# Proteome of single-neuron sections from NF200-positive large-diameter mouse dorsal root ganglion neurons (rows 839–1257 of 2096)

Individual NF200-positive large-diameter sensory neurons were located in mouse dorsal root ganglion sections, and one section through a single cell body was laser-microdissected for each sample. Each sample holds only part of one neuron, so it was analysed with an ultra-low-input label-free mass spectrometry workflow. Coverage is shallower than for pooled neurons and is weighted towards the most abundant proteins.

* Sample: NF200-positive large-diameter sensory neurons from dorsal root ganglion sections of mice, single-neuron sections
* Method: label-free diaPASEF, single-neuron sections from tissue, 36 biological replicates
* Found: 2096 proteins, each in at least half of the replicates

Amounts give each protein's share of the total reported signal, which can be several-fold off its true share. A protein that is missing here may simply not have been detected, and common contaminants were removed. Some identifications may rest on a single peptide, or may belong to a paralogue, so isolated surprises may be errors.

rank	gene	protein	amount (ppm)	detected_in
839	Trim2	Tripartite motif-containing protein 2	280	36/36
840	Dpysl5	Dihydropyrimidinase-related protein 5	280	35/36
841	Ndufs7	NADH dehydrogenase [ubiquinone] iron-sulfur protein 7, mitochondrial	280	35/36
842	Epm2aip1	EPM2A-interacting protein 1	280	29/36
843	Phf24	PHD finger protein 24	280	31/36
844	Gyg1	Glycogenin-1	280	34/36
845	Nup93	Nuclear pore complex protein Nup93	280	30/36
846	S100b	Protein S100-B	280	36/36
847	Dnpep	Aspartyl aminopeptidase	280	34/36
848	Cars1	Cysteine--tRNA ligase, cytoplasmic	280	36/36
849	Atl1	Atlastin-1	280	36/36
850	Eif3d	Eukaryotic translation initiation factor 3 subunit D	280	36/36
851	Larp1	La-related protein 1	280	35/36
852	Rtn1	Reticulon-1	280	36/36
853	Tomm70	Mitochondrial import receptor subunit TOM70	280	36/36
854	Slc25a20	Mitochondrial carnitine/acylcarnitine carrier protein	280	34/36
855	Col4a2	Collagen alpha-2(IV) chain	280	33/36
856	Lamb2	Laminin subunit beta-2	280	35/36
857	Cotl1	Coactosin-like protein	280	35/36
858	Vsnl1	Visinin-like protein 1	280	31/36
859	FAM120A	Constitutive coactivator of PPAR-gamma-like protein 1	280	35/36
860	Slc25a25	Mitochondrial adenyl nucleotide antiporter SLC25A25	270	34/36
861	Eea1	Early endosome antigen 1	270	36/36
862	Ewsr1	RNA-binding protein EWS	270	30/36
863	Npepps	Puromycin-sensitive aminopeptidase	270	36/36
864	Ncam1	Neural cell adhesion molecule 1	270	36/36
865	Mia2	Melanoma inhibitory activity protein 2	270	35/36
866	Eif3b	Eukaryotic translation initiation factor 3 subunit B	270	36/36
867	Gabbr1	Gamma-aminobutyric acid type B receptor subunit 1	270	29/36
868	Cst3	Cystatin-C	270	35/36
869	Tbca	Tubulin-specific chaperone A	270	33/36
870	Atp9a	Probable phospholipid-transporting ATPase IIA	270	31/36
871	Dynlrb1	Dynein light chain roadblock-type 1	270	35/36
872	Cbr1	Carbonyl reductase [NADPH] 1	270	35/36
873	Psmc6	26S proteasome regulatory subunit 10B	270	36/36
874	Hnrnph2	Heterogeneous nuclear ribonucleoprotein H2	270	24/36
875	Hook3	Protein Hook homolog 3	270	36/36
876	Prpf19	Pre-mRNA-processing factor 19	270	33/36
877	Ccdc92	Coiled-coil domain-containing protein 92	270	34/36
878	Ndrg4	Protein NDRG4	270	35/36
879	Eif4a3	Eukaryotic initiation factor 4A-III	270	31/36
880	Psmd1	26S proteasome non-ATPase regulatory subunit 1	270	36/36
881	Etfdh	Electron transfer flavoprotein-ubiquinone oxidoreductase, mitochondrial	270	35/36
882	Ogdhl	oxoglutarate dehydrogenase (succinyl-transferring)	270	35/36
883	Clint1	Clathrin interactor 1	270	36/36
884	Ndufs6	NADH dehydrogenase [ubiquinone] iron-sulfur protein 6, mitochondrial	270	35/36
885	Sec61b	Protein transport protein Sec61 subunit beta	260	35/36
886	Taf6l	TAF6-like RNA polymerase II p300/CBP-associated factor-associated factor 65 kDa subunit 6L	260	18/36
887	Ubqln1	Ubiquilin-1	260	35/36
888	Ndufb8	NADH dehydrogenase [ubiquinone] 1 beta subcomplex subunit 8, mitochondrial	260	27/36
889	Sccpdh	Saccharopine dehydrogenase-like oxidoreductase	260	35/36
890	Tpm3-rs7	Tropomyosin 3, related sequence 7	260	36/36
891	Uggt1	UDP-glucose:glycoprotein glucosyltransferase 1	260	35/36
892	S100a10	Protein S100-A10	260	21/36
893	Dysf	Dysferlin	260	34/36
894	Pls3	Plastin-3	260	33/36
895	Emc2	ER membrane protein complex subunit 2	260	36/36
896	Lsm12	Protein LSM12	260	36/36
897	Cyb5r1	NADH-cytochrome b5 reductase 1	260	34/36
898	Lum	Lumican	260	34/36
899	Por	NADPH--cytochrome P450 reductase	260	33/36
900	Brk1	Protein BRICK1	260	28/36
901	Tmem109	Voltage-gated monoatomic cation channel TMEM109	260	30/36
902	Fxyd1	Phospholemman	260	34/36
903	Emc8	ER membrane protein complex subunit 8	260	34/36
904	Hmox2	Heme oxygenase 2	260	36/36
905	Rpl38	Large ribosomal subunit protein eL38	260	34/36
906	Atxn10	Ataxin-10	260	35/36
907	Atp6v0d1	V-type proton ATPase subunit d 1	260	35/36
908	Actn4	Alpha-actinin-4	260	36/36
909	Flna	Filamin-A	260	32/36
910	Rab5a	Ras-related protein Rab-5A	260	36/36
911	Snap91	Clathrin coat assembly protein AP180	260	35/36
912	Clic1	Chloride intracellular channel protein 1	260	30/36
913	Slc4a4	Electrogenic sodium bicarbonate cotransporter 1	260	34/36
914	Atp5mg	ATP synthase F(0) complex subunit g, mitochondrial	260	34/36
915	Cisd1	CDGSH iron-sulfur domain-containing protein 1	260	35/36
916	Sord	Sorbitol dehydrogenase	260	30/36
917	Manf	Mesencephalic astrocyte-derived neurotrophic factor	250	36/36
918	Rpl39	Large ribosomal subunit protein eL39	250	27/36
919	Col4a1	Collagen alpha-1(IV) chain	250	28/36
920	Psmd3	26S proteasome non-ATPase regulatory subunit 3	250	35/36
921	Hspa2	Heat shock-related 70 kDa protein 2	250	31/36
922	Marcks	Myristoylated alanine-rich C-kinase substrate	250	36/36
923	Cdipt	CDP-diacylglycerol--inositol 3-phosphatidyltransferase	250	34/36
924	Upf2	Regulator of nonsense transcripts 2	250	31/36
925	Elavl1	ELAV-like protein 1	250	29/36
926	Snapin	SNARE-associated protein Snapin	250	36/36
927	Mpc1	Mitochondrial pyruvate carrier 1	250	30/36
928	Ddx17	Probable ATP-dependent RNA helicase DDX17	250	27/36
929	Ndufa2	NADH dehydrogenase [ubiquinone] 1 alpha subcomplex subunit 2	250	34/36
930	Kif5b	Kinesin-1 heavy chain	250	35/36
931	Dctn1	Dynactin subunit 1	250	36/36
932	Apoo	MICOS complex subunit Mic26	250	36/36
933	Acp1	Low molecular weight phosphotyrosine protein phosphatase	250	36/36
934	Eif4g2	Eukaryotic translation initiation factor 4 gamma 2	250	35/36
935	Cd9	CD9 antigen	250	33/36
936	Myo18a	Unconventional myosin-XVIIIa	250	34/36
937	Mcu	Calcium uniporter protein, mitochondrial	250	30/36
938	Hid1	Protein HID1	250	36/36
939	Gm3839	Glyceraldehyde-3-phosphate dehydrogenase	250	29/36
940	Stmn2	Stathmin-2	250	33/36
941	Rab5c	Ras-related protein Rab-5C	250	36/36
942	Eif5a2	Eukaryotic translation initiation factor 5A-2	250	29/36
943	Tubb2b	Tubulin beta-2B chain	250	31/36
944	Arpc4	Actin-related protein 2/3 complex subunit 4	250	36/36
945	Ap2a1	AP-2 complex subunit alpha-1	250	35/36
946	Scamp1	Secretory carrier-associated membrane protein 1	250	31/36
947	Samm50	Sorting and assembly machinery component 50 homolog	250	36/36
948	Col6a2	Collagen alpha-2(VI) chain	250	30/36
949	Snap25	Synaptosomal-associated protein 25	250	35/36
950	Aldh6a1	Methylmalonate-semialdehyde/malonate-semialdehyde dehydrogenase [acylating], mitochondrial	250	35/36
951	Rab10	Ras-related protein Rab-10	250	35/36
952	Ndufb5	NADH dehydrogenase [ubiquinone] 1 beta subcomplex subunit 5, mitochondrial	250	36/36
953	Ppp1r7	Protein phosphatase 1 regulatory subunit 7	250	30/36
954	Paics	Bifunctional phosphoribosylaminoimidazole carboxylase/phosphoribosylaminoimidazole succinocarboxamide synthetase	250	34/36
955	Cops5	COP9 signalosome complex subunit 5	250	33/36
956	Mtmr9	Myotubularin-related protein 9	250	32/36
957	Tln1	Talin-1	250	36/36
958	Fstl1	Follistatin-related protein 1	250	33/36
959	Lrpprc	Leucine-rich PPR motif-containing protein, mitochondrial	240	35/36
960	Ndufb4	NADH dehydrogenase [ubiquinone] 1 beta subcomplex subunit 4	240	29/36
961	Trim36	E3 ubiquitin-protein ligase Trim36	240	33/36
962	Arpc2	Actin-related protein 2/3 complex subunit 2	240	34/36
963	Setd3	Actin-histidine N-methyltransferase	240	35/36
964	Crmp1	Dihydropyrimidinase-related protein 1	240	29/36
965	Srrm2	Serine/arginine repetitive matrix protein 2	240	27/36
966	Ubl4a	Ubiquitin-like protein 4A	240	36/36
967	Api5	Apoptosis inhibitor 5	240	24/36
968	Mtatp8	ATP synthase F(0) complex subunit 8	240	27/36
969	Oxct1	Succinyl-CoA:3-ketoacid coenzyme A transferase 1, mitochondrial	240	36/36
970	Impa1	Inositol monophosphatase 1	240	35/36
971	Sncb	Beta-synuclein	240	30/36
972	Rab3a	Ras-related protein Rab-3A	240	33/36
973	Sec24b	Sec24 related gene family, member B (S. cerevisiae)	240	36/36
974	Ufd1	Ubiquitin recognition factor in ER-associated degradation protein 1	240	31/36
975	Chmp4b	Charged multivesicular body protein 4b	240	33/36
976	Uqcrq	Cytochrome b-c1 complex subunit 8	240	31/36
977	Psma2	Proteasome subunit alpha type-2	240	31/36
978	Ndufc2	NADH dehydrogenase [ubiquinone] 1 subunit C2	240	27/36
979	Bsg	Basigin	240	34/36
980	Rab4b	Ras-related protein Rab-4B	240	35/36
981	Eloc	Elongin-C	240	33/36
982	Psmd14	26S proteasome non-ATPase regulatory subunit 14	240	36/36
983	Pgm2l1	Glucose 1,6-bisphosphate synthase	240	34/36
984	Pdcd5	Programmed cell death protein 5	240	36/36
985	Blmh	Bleomycin hydrolase	240	36/36
986	Cnpy2	Protein canopy homolog 2	240	35/36
987	Pld3	5'-3' exonuclease PLD3	240	31/36
988	Prkaca	cAMP-dependent protein kinase catalytic subunit alpha	240	29/36
989	Mtcl3	Microtubule cross-linking factor 3	240	34/36
990	Dcn	Decorin	240	32/36
991	Pspc1	Paraspeckle component 1	240	23/36
992	Oxr1	Oxidation resistance protein 1	240	29/36
993	Huwe1	E3 ubiquitin-protein ligase HUWE1	240	34/36
994	Nedd4	E3 ubiquitin-protein ligase NEDD4	240	33/36
995	Elavl3	ELAV-like protein 3	240	31/36
996	Pcyt1a	Choline-phosphate cytidylyltransferase A	240	30/36
997	Sae1	SUMO-activating enzyme subunit 1	240	25/36
998	Plaa	Phospholipase A-2-activating protein	230	36/36
999	Nme1	Nucleoside diphosphate kinase A	230	34/36
1000	Enah	Protein enabled homolog	230	30/36
1001	Mogs	Mannosyl-oligosaccharide glucosidase	230	28/36
1002	Klc2	Kinesin light chain 2	230	34/36
1003	Myh10	Myosin-10	230	31/36
1004	Gsk3b	Glycogen synthase kinase-3 beta	230	33/36
1005	Rab18	Ras-related protein Rab-18	230	34/36
1006	Psmc4	26S proteasome regulatory subunit 6B	230	35/36
1007	Psmc3	26S proteasome regulatory subunit 6A	230	35/36
1008	Iqsec1	IQ motif and SEC7 domain-containing protein 1	230	27/36
1009	Aldh9a1	4-trimethylaminobutyraldehyde dehydrogenase	230	35/36
1010	Ftl1	Ferritin light chain 1	230	35/36
1011	Add3	Gamma-adducin	230	28/36
1012	Atp6v0a1	V-type proton ATPase 116 kDa subunit a 1	230	32/36
1013	Capn1	Calpain-1 catalytic subunit	230	34/36
1014	Gcn1	Stalled ribosome sensor GCN1	230	29/36
1015	Gnaq	Guanine nucleotide-binding protein G(q) subunit alpha	230	29/36
1016	Ap3b2	AP-3 complex subunit beta-2	230	36/36
1017	Ctsz	Cathepsin Z	230	32/36
1018	Coro2a	Coronin-2A	230	27/36
1019	Tgfbi	Transforming growth factor-beta-induced protein ig-h3	230	28/36
1020	Irgq	Immunity-related GTPase family Q protein	230	36/36
1021	Hspa1b/Hspa1a	Heat shock 70 kDa protein 1B	230	31/36
1022	Kif5a	Kinesin heavy chain isoform 5A	230	35/36
1023	Necap1	Adaptin ear-binding coat-associated protein 1	230	32/36
1024	Cap1	Adenylyl cyclase-associated protein 1	230	36/36
1025	Ubxn1	UBX domain-containing protein 1	230	30/36
1026	Dnaja1	DnaJ homolog subfamily A member 1	230	34/36
1027	Ogn	Mimecan	230	28/36
1028	Gmfb	Glia maturation factor beta	230	34/36
1029	Tagln2	Transgelin-2	230	25/36
1030	Cpne3	Copine-3	230	30/36
1031	B3gat3	Galactosylgalactosylxylosylprotein 3-beta-glucuronosyltransferase 3	230	27/36
1032	Tns1	Tensin-1	230	32/36
1033	Prrc2c	Protein PRRC2C	230	36/36
1034	Ubap2	Ubiquitin-associated protein 2	230	36/36
1035	Uba2	SUMO-activating enzyme subunit 2	230	25/36
1036	Usp7	Ubiquitin carboxyl-terminal hydrolase 7	230	29/36
1037	Ppme1	Protein phosphatase methylesterase 1	230	33/36
1038	Pomgnt2	Protein O-linked-mannose beta-1,4-N-acetylglucosaminyltransferase 2	230	29/36
1039	Vps26a	Vacuolar protein sorting-associated protein 26A	230	34/36
1040	Sgpl1	Sphingosine-1-phosphate lyase 1	230	25/36
1041	Pgd	6-phosphogluconate dehydrogenase, decarboxylating	230	32/36
1042	Cdk5	Cyclin-dependent kinase 5	230	26/36
1043	Hexb	Beta-hexosaminidase subunit beta	230	29/36
1044	Psmc5	26S proteasome regulatory subunit 8	230	32/36
1045	Cops3	COP9 signalosome complex subunit 3	230	35/36
1046	Eef1e1	Eukaryotic translation elongation factor 1 epsilon-1	230	36/36
1047	Dhx30	ATP-dependent RNA helicase DHX30	230	36/36
1048	Lrsam1	E3 ubiquitin-protein ligase LRSAM1	230	31/36
1049	Ola1	Obg-like ATPase 1	230	33/36
1050	Ppid	Peptidyl-prolyl cis-trans isomerase D	230	33/36
1051	Lmnb2	Lamin-B2	230	30/36
1052	Eml2	Echinoderm microtubule-associated protein-like 2	220	35/36
1053	Flot1	Flotillin-1	220	31/36
1054	Hsd17b11	Estradiol 17-beta-dehydrogenase 11	220	34/36
1055	Golga2	Golgin subfamily A member 2	220	36/36
1056	Acot2	Acyl-coenzyme A thioesterase 2, mitochondrial	220	34/36
1057	Asah1	Acid ceramidase	220	35/36
1058	Akr1a1	Aldo-keto reductase family 1 member A1	220	32/36
1059	Ptbp3	Polypyrimidine tract-binding protein 3	220	27/36
1060	Usp14	Ubiquitin carboxyl-terminal hydrolase 14	220	35/36
1061	Igsf10	Immunoglobulin superfamily member 10	220	25/36
1062	Cops7a	COP9 signalosome complex subunit 7a	220	33/36
1063	Coro1a	Coronin-1A	220	26/36
1064	Btf3	Transcription factor BTF3	220	35/36
1065	Maged1	Melanoma-associated antigen D1	220	34/36
1066	Gk	Glycerol kinase	220	32/36
1067	Gabarapl1	Gamma-aminobutyric acid receptor-associated protein-like 1	220	31/36
1068	Agl	Glycogen debranching enzyme	220	35/36
1069	Stub1	E3 ubiquitin-protein ligase CHIP	220	35/36
1070	Sar1b	Small COPII coat GTPase SAR1B	220	35/36
1071	Cnp	2',3'-cyclic-nucleotide 3'-phosphodiesterase	220	33/36
1072	Gorasp2	Golgi reassembly-stacking protein 2	220	32/36
1073	Kif3c	Kinesin-like protein KIF3C	220	22/36
1074	Agps	Alkyldihydroxyacetonephosphate synthase, peroxisomal	220	24/36
1075	Sh3glb2	Endophilin-B2	220	34/36
1076	Flnb	Filamin-B	220	35/36
1077	Bcat1	Branched-chain-amino-acid aminotransferase, cytosolic	220	28/36
1078	Clip2	CAP-Gly domain-containing linker protein 2	220	33/36
1079	Coro7	Coronin-7	220	35/36
1080	Psmd9	26S proteasome non-ATPase regulatory subunit 9	220	32/36
1081	Txnrd1	Thioredoxin reductase 1, cytoplasmic	220	35/36
1082	Eif5	Eukaryotic translation initiation factor 5	220	33/36
1083	Tln2	Talin-2	220	34/36
1084	Ndufs8	NADH dehydrogenase [ubiquinone] iron-sulfur protein 8, mitochondrial	220	28/36
1085	Timm13	Mitochondrial import inner membrane translocase subunit Tim13	220	36/36
1086	Tmem30a	Cell cycle control protein 50A	220	27/36
1087	Chid1	Chitinase domain-containing protein 1	220	32/36
1088	C3	Complement C3	220	33/36
1089	Psmd12	26S proteasome non-ATPase regulatory subunit 12	220	31/36
1090	Arfgap2	ADP-ribosylation factor GTPase-activating protein 2	220	29/36
1091	Akr1b1	Aldo-keto reductase family 1 member B1	210	35/36
1092	Snx3	Sorting nexin-3	210	35/36
1093	Hmgb1	High mobility group protein B1	210	28/36
1094	Cops4	COP9 signalosome complex subunit 4	210	32/36
1095	Pcmt1	Protein-L-isoaspartate(D-aspartate) O-methyltransferase	210	35/36
1096	Prkaa1	5'-AMP-activated protein kinase catalytic subunit alpha-1	210	29/36
1097	Aifm1	Apoptosis-inducing factor 1, mitochondrial	210	34/36
1098	Cirbp	Cold-inducible RNA-binding protein	210	29/36
1099	Cops2	COP9 signalosome complex subunit 2	210	33/36
1100	Faf2	FAS-associated factor 2	210	32/36
1101	Scfd1	Sec1 family domain-containing protein 1	210	32/36
1102	Napg	Gamma-soluble NSF attachment protein	210	31/36
1103	Mien1	Migration and invasion enhancer 1	210	33/36
1104	Spr	Sepiapterin reductase	210	31/36
1105	Psmd8	26S proteasome non-ATPase regulatory subunit 8	210	29/36
1106	Alyref	THO complex subunit 4	210	26/36
1107	Stx12	Syntaxin-12	210	34/36
1108	Wfs1	Wolframin	210	29/36
1109	Mrpl38	Large ribosomal subunit protein mL38	210	28/36
1110	Map2k1	Dual specificity mitogen-activated protein kinase kinase 1	210	30/36
1111	Gaa	Lysosomal alpha-glucosidase	210	32/36
1112	Srsf5	Serine/arginine-rich splicing factor 5	210	24/36
1113	Esd	S-formylglutathione hydrolase	210	32/36
1114	Eif3j1/Eif3j2	Eukaryotic translation initiation factor 3 subunit J-A	210	32/36
1115	Fermt2	Fermitin family homolog 2	210	33/36
1116	Hhatl	Protein-cysteine N-palmitoyltransferase HHAT-like protein	210	29/36
1117	Atp6v1g2	V-type proton ATPase subunit G 2	210	35/36
1118	Cdr2l	Cerebellar degeneration-related protein 2-like	210	31/36
1119	Cpt2	Carnitine O-palmitoyltransferase 2, mitochondrial	210	31/36
1120	Cmpk1	UMP-CMP kinase	210	35/36
1121	C1qbp	Complement component 1 Q subcomponent-binding protein, mitochondrial	210	33/36
1122	Gdpd1	Lysophospholipase D GDPD1	210	29/36
1123	Stx1b	Syntaxin-1B	210	28/36
1124	Stoml2	Stomatin-like protein 2, mitochondrial	210	31/36
1125	Nucks1	Nuclear ubiquitous casein and cyclin-dependent kinase substrate 1	210	25/36
1126	Ndufa7	NADH dehydrogenase [ubiquinone] 1 alpha subcomplex subunit 7	210	29/36
1127	Septin9	Septin-9	210	36/36
1128	Prmt1	Protein arginine N-methyltransferase 1	210	32/36
1129	Gdap1	Ganglioside-induced differentiation-associated protein 1	210	34/36
1130	Agfg1	Arf-GAP domain and FG repeat-containing protein 1	210	32/36
1131	Rpl37a	Large ribosomal subunit protein eL43	210	36/36
1132	Sdf2	Stromal cell-derived factor 2	210	23/36
1133	Rap1b	Ras-related protein Rap-1b	210	33/36
1134	Cttn	Src substrate cortactin	210	36/36
1135	Ctnna1	Catenin alpha-1	210	35/36
1136	Col4a3	Collagen alpha-3(IV) chain	210	22/36
1137	Arfgap3	ADP-ribosylation factor GTPase-activating protein 3	210	25/36
1138	Vat1	Synaptic vesicle membrane protein VAT-1 homolog	210	31/36
1139	Dync1li2	Cytoplasmic dynein 1 light intermediate chain 2	210	35/36
1140	Snrpd3	Small nuclear ribonucleoprotein Sm D3	210	31/36
1141	Edf1	Endothelial differentiation-related factor 1	210	32/36
1142	Cyb5b	Cytochrome b5 type B	210	30/36
1143	Arf4	ADP-ribosylation factor 4	210	35/36
1144	Odr4	Protein odr-4 homolog	200	28/36
1145	Acbd3	Golgi resident protein GCP60	200	35/36
1146	Cul1	Cullin-1	200	27/36
1147	Nek7	Serine/threonine-protein kinase Nek7	200	35/36
1148	Srm	Spermidine synthase	200	28/36
1149	Atp6v1f	V-type proton ATPase subunit F	200	33/36
1150	Hnrnpdl	Heterogeneous nuclear ribonucleoprotein D-like	200	27/36
1151	Flot2	Flotillin-2	200	26/36
1152	Arpc1a	Actin-related protein 2/3 complex subunit 1A	200	35/36
1153	Shfl	Shiftless antiviral inhibitor of ribosomal frameshifting protein homolog	200	28/36
1154	Gstm5	Glutathione S-transferase Mu 5	200	30/36
1155	Thy1	Thy-1 membrane glycoprotein	200	33/36
1156	Cops6	COP9 signalosome complex subunit 6	200	30/36
1157	Septin2	Septin-2	200	29/36
1158	Idh2	Isocitrate dehydrogenase [NADP], mitochondrial	200	29/36
1159	Rtn3	Reticulon-3	200	36/36
1160	Spock2	Testican-2	200	33/36
1161	Dazap1	DAZ-associated protein 1	200	33/36
1162	Atp6v1h	V-type proton ATPase subunit H	200	36/36
1163	Eif1	Eukaryotic translation initiation factor 1	200	34/36
1164	Larp4	La-related protein 4	200	30/36
1165	Arpc5	Actin-related protein 2/3 complex subunit 5	200	35/36
1166	Pef1	Peflin	200	36/36
1167	Gclm	Glutamate--cysteine ligase regulatory subunit	200	35/36
1168	Ube4b	Ubiquitin conjugation factor E4 B	200	29/36
1169	Cp	Ceruloplasmin	200	32/36
1170	Snx27	Sorting nexin-27	200	35/36
1171	Cluh	Clustered mitochondria protein homolog	200	35/36
1172	Pfdn2	Prefoldin subunit 2	200	32/36
1173	Plbd2	Putative phospholipase B-like 2	200	35/36
1174	Sorl1	Sortilin-related receptor	200	25/36
1175	Rexo2	Oligoribonuclease, mitochondrial	200	30/36
1176	Snrpa1	U2 small nuclear ribonucleoprotein A'	200	27/36
1177	Larp4b	La-related protein 4B	200	33/36
1178	Magt1	Dolichyl-diphosphooligosaccharide--protein glycosyltransferase subunit MAGT1	200	30/36
1179	Ppp3r1	Calcineurin subunit B type 1	200	27/36
1180	Tceal5	Transcription elongation factor A protein-like 5	200	23/36
1181	Prkar2a	cAMP-dependent protein kinase type II-alpha regulatory subunit	200	30/36
1182	Usp9x	Ubiquitin carboxyl-terminal hydrolase 9X	200	34/36
1183	Ddah2	Putative hydrolase DDAH2	200	36/36
1184	Slc12a2	Solute carrier family 12 member 2	200	36/36
1185	Mecr	Enoyl-[acyl-carrier-protein] reductase, mitochondrial	200	28/36
1186	Ecsit	Evolutionarily conserved signaling intermediate in Toll pathway, mitochondrial	200	29/36
1187	Ide	Insulin-degrading enzyme	200	31/36
1188	Pfdn1	Prefoldin subunit 1	200	28/36
1189	Ap3d1	AP-3 complex subunit delta-1	200	28/36
1190	Sel1l	Protein sel-1 homolog 1	200	30/36
1191	Grsf1	G-rich sequence factor 1	200	28/36
1192	Rer1	Protein RER1	200	34/36
1193	Prrc2a	Protein PRRC2A	200	35/36
1194	Stx7	Syntaxin-7	200	36/36
1195	Clasp2	CLIP-associating protein 2	200	27/36
1196	Snx12	Sorting nexin-12	200	29/36
1197	Elp1	Elongator complex protein 1	200	30/36
1198	Ankrd17	Ankyrin repeat domain-containing protein 17	200	33/36
1199	Me2	NAD-dependent malic enzyme, mitochondrial	200	30/36
1200	Ptma	Prothymosin alpha	190	24/36
1201	Letm1	Mitochondrial proton/calcium exchanger protein	190	33/36
1202	Septin8	Septin-8	190	29/36
1203	Csnk2b	Casein kinase II subunit beta	190	28/36
1204	Cog7	Conserved oligomeric Golgi complex subunit 7	190	30/36
1205	Pitpna	Phosphatidylinositol transfer protein alpha isoform	190	31/36
1206	Ccdc47	PAT complex subunit CCDC47	190	31/36
1207	Col15a1	Collagen alpha-1(XV) chain	190	28/36
1208	Eif6	Eukaryotic translation initiation factor 6	190	31/36
1209	Ttl	Tubulin--tyrosine ligase	190	31/36
1210	Lamb1	Laminin subunit beta-1	190	30/36
1211	Ublcp1	Ubiquitin-like domain-containing CTD phosphatase 1	190	24/36
1212	Cpeb2	Cytoplasmic polyadenylation element-binding protein 2	190	35/36
1213	Cpt1a	Carnitine O-palmitoyltransferase 1, liver isoform	190	30/36
1214	Golgb1	Golgi autoantigen, golgin subfamily b, macrogolgin 1	190	35/36
1215	Sntb1	Beta-1-syntrophin	190	29/36
1216	Ppp1cc	Serine/threonine-protein phosphatase PP1-gamma catalytic subunit	190	29/36
1217	Ap1g1	AP-1 complex subunit gamma-1	190	34/36
1218	Luzp1	Leucine zipper protein 1	190	23/36
1219	Nufip2	FMR1-interacting protein NUFIP2	190	34/36
1220	Galnt17	Polypeptide N-acetylgalactosaminyltransferase 17	190	28/36
1221	Gmps	GMP synthase [glutamine-hydrolyzing]	190	28/36
1222	Cdc37	Hsp90 co-chaperone Cdc37	190	34/36
1223	Pdap1	28 kDa heat- and acid-stable phosphoprotein	190	33/36
1224	Hypk	Huntingtin-interacting protein K	190	30/36
1225	Abat	4-aminobutyrate aminotransferase, mitochondrial	190	27/36
1226	Cadm4	Cell adhesion molecule 4	190	29/36
1227	Pdcd6ip	Programmed cell death 6-interacting protein	190	32/36
1228	Atp6v1c1	V-type proton ATPase subunit C 1	190	32/36
1229	Vdac3	Non-selective voltage-gated ion channel VDAC3	190	35/36
1230	Aldh4a1	Delta-1-pyrroline-5-carboxylate dehydrogenase, mitochondrial	190	31/36
1231	Fnbp1	Formin-binding protein 1	190	31/36
1232	Map7d1	MAP7 domain-containing protein 1	190	31/36
1233	Eml1	Echinoderm microtubule-associated protein-like 1	190	24/36
1234	Ndufaf2	NADH dehydrogenase [ubiquinone] 1 alpha subcomplex assembly factor 2	190	30/36
1235	Tex264	Testis-expressed protein 264 homolog	190	33/36
1236	Cog5	Conserved oligomeric Golgi complex subunit 5	180	33/36
1237	Bnip1	Vesicle transport protein SEC20	180	30/36
1238	Gbf1	Golgi-specific brefeldin A-resistance guanine nucleotide exchange factor 1	180	32/36
1239	Ap2b1	AP-2 complex subunit beta	180	34/36
1240	Ppp1ca	Serine/threonine-protein phosphatase PP1-alpha catalytic subunit	180	34/36
1241	Anp32b	Acidic leucine-rich nuclear phosphoprotein 32 family member B	180	21/36
1242	Hnrnph3	Heterogeneous nuclear ribonucleoprotein H3	180	24/36
1243	Txndc5	Thioredoxin domain-containing protein 5	180	34/36
1244	Apex1	DNA repair nuclease/redox regulator APEX1	180	26/36
1245	Lsm8	U6 snRNA-associated Sm-like protein LSm8	180	25/36
1246	Gps1	COP9 signalosome complex subunit 1	180	33/36
1247	Grpel1	GrpE protein homolog 1, mitochondrial	180	28/36
1248	Ppm1a	Protein phosphatase 1A	180	34/36
1249	Rbmxl1	RNA binding motif protein, X-linked-like-1	180	23/36
1250	Abcf2	ATP-binding cassette sub-family F member 2	180	25/36
1251	Lama1	Laminin subunit alpha-1	180	18/36
1252	Mthfd1l	Monofunctional C1-tetrahydrofolate synthase, mitochondrial	180	30/36
1253	Mia3	Transport and Golgi organization protein 1 homolog	180	30/36
1254	Wnt8a	Protein Wnt-8a	180	22/36
1255	Maoa	Amine oxidase [flavin-containing] A	180	25/36
1256	Nfs1	Cysteine desulfurase	180	33/36
1257	Vat1l	Synaptic vesicle membrane protein VAT-1 homolog-like	180	28/36